**Rattus norvegicus Grn Progranulin**

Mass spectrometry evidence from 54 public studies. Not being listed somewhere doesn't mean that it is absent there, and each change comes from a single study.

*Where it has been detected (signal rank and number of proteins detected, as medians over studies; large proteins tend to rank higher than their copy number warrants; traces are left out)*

- bone marrow mesenchymal stromal cells	#120 of 7300 (1 study)
- C6 cells	#130 of 1300 (1 study)
- NR8383 macrophages	#160 of 1300 (1 study)
- thymus	#550 of 3800 (1 study)
- astrocytes	#560 of 3700 (1 study)
- atrial cardiomyocytes	#640 of 4400 (1 study)
- NR8383 cells	#650 of 3700 (2 studies, 200 to 1100)
- saliva	#210 of 360 (1 study)
- intestinal fluid	#260 of 480 (1 study)
- colon	#560 of 1800 (1 study)
- urine	#600 of 1900 (1 study)
- neurointermediate lobe of pituitary	#1300 of 7400 (2 studies, 940 to 1600)
- cardiomyocytes	#910 of 3000 (1 study)
- neocortex	#980 of 3300 (1 study)
- PC12 cells	#1000 of 3700 (2 studies, 360 to 1700)
- cardiac fibroblasts	#1000 of 2800 (1 study)
- liver	#1200 of 3400 (5 studies, 610 to 1600)
- R28 cells	#1300 of 4200 (1 study)
- heart ventricle	#950 of 2100 (1 study)
- nucleus accumbens	#1500 of 4600 (1 study)
- biotube graft	#880 of 1600 (1 study)
- ependymal cells	#780 of 1100 (1 study)
- hippocampus	#1800 of 4200 (6 studies, 1100 to 5000)
- frontal cortex	#2100 of 4800 (1 study)
- submandibular gland	#2100 of 4700 (1 study)
- brain	#2000 of 3900 (1 study)
- INS-1 cells	#2300 of 5000 (1 study)
- INS-1E cells	#2800 of 6300 (2 studies, 1600 to 3900)
- cultured neuronal cells	#2900 of 6300 (1 study)
- medial amygdala	#2900 of 4500 (1 study)
- right ventricle	#3200 of 5300 (1 study)
- right atrium	#3400 of 5700 (1 study)
- left atrium	#3500 of 5600 (1 study)
- heart	#3400 of 5400 (2 studies, 2300 to 4600)
- medial prefrontal cortex	#3100 of 4500 (1 study)
- primitive heart tube	#4200 of 7100 (1 study)

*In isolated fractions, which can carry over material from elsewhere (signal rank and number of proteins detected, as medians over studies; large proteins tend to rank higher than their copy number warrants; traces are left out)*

- NR8383 macrophages, culture medium	#27 of 540 (1 study)
- NR8383 cells, culture medium	#25 of 450 (1 study)
- C6 cells, culture medium	#35 of 630 (1 study)
- C6 cells, extracellular vesicles	#32 of 140 (1 study)
- spleen, extracellular matrix extract	#87 of 480 (1 study)
- urine, extracellular vesicles	#120 of 410 (1 study)
- liver, microsomes	#460 of 5400 (1 study)
- PC12 cells, culture medium	#260 of 1200 (1 study)
- cultured neuronal cells, culture medium	#480 of 2900 (1 study)
- cardiomyocytes, membranes and myofilaments	#380 of 1500 (1 study)
- INS-1E cells, membranes	#2200 of 9300 (1 study)

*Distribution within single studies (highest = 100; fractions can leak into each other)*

- tumor cell spheroids 100, angiotumoroids 57, microvascular fragment spheroids 43
- fractions of INS-1E cells: membranes 100, whole 49, nucleus 15, cytoplasm 12

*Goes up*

- MCAO with 7 days reperfusion vs sham [right cerebral cortex of adult rats]: 2.1-fold (n=4)
- MCAO with 14 days reperfusion vs sham [right cerebral cortex of adult rats]: 2.6-fold (n=4)
- NHE6 knockout vs wild type [hippocampus of 8.5-month-old male rats]: 2.7-fold (n=7)
- 3 days of differentiation vs undifferentiated myoblasts [membrane-enriched fraction of rat L6 myoblast cell line differentiated into myotubes]: 2-fold (n=3)
- 7-day myotubes vs undifferentiated myoblasts [membrane-enriched fraction of rat L6 myoblast cell line differentiated into myotubes]: 2.2-fold (n=3)
- iE-DAP (24 h) vs untreated [rat alveolar macrophage NR8383 cells]: 1.8-fold (n=4)
- 3D spheroid culture vs 2D monolayer culture [primary cells from DMBA-induced mammary tumours of female Wistar rats, expanded in culture]: 3.5-fold (n=5)

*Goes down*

- angiotumoroid (tumor cells plus microvascular fragments) vs tumor cell spheroid [angiotumoroids of primary rat breast tumor cells co-cultured with adipose-derived microvascular fragments in low-attachment culture vs spheroids of primary rat breast tumor cells grown in low-attachment culture]: 1.7-fold (n=4)

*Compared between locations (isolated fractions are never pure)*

- defect callus with scaffold vs contralateral bone, diabetic rats, 21 days [femoral bone tissue of rats]: 1.9-fold higher (n=4)
- cytoplasm vs total lysate [Rattus norvegicus INS-1E cells]: 5.6-fold lower (n=3)
- membrane fraction vs total lysate [Rattus norvegicus INS-1E cells]: 1.6-fold higher (n=3)
- nucleus vs total lysate [Rattus norvegicus INS-1E cells]: 3.6-fold lower (n=3)